## Metabolites identified in primary hepatocytes from wild-type mice after glutamine resupply

Hepatocytes were isolated by two-step collagenase perfusion from fasted adult male wild-type mice and briefly plated. They were kept for two hours in a glutamine-free buffered salt medium and then given 5 mM glutamine for 60 minutes before metabolite extraction in methanol-water. These cells are the controls for a study of GLS2, the liver-type glutaminase that converts glutamine to glutamate. Extracts were run on mixed-mode chromatography with negative-ion detection, and compounds were named by matching fragment spectra to libraries.

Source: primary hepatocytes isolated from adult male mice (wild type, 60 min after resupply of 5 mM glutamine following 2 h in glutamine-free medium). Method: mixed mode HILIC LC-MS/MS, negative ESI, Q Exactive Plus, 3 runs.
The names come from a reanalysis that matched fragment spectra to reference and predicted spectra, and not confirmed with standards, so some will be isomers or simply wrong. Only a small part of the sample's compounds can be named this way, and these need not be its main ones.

Adenine [found in 3 of 3 runs]
Citric acid [found in 3 of 3 runs]
N-Acetylglutamic acid [found in 3 of 3 runs]
Allantoin [found in 2 of 3 runs]
Glutamic acid [found in 2 of 3 runs]
Taurine [found in 2 of 3 runs]

Glutamate and N-acetylglutamate were both identified. N-acetylglutamate is made from glutamate and acetyl-CoA in liver mitochondria and is the essential activator of carbamoyl phosphate synthetase I, the first step of the urea cycle. Allantoin fits mouse biology, because rodents keep a working urate oxidase that converts uric acid to allantoin, and taurine is a prominent free amino acid in liver.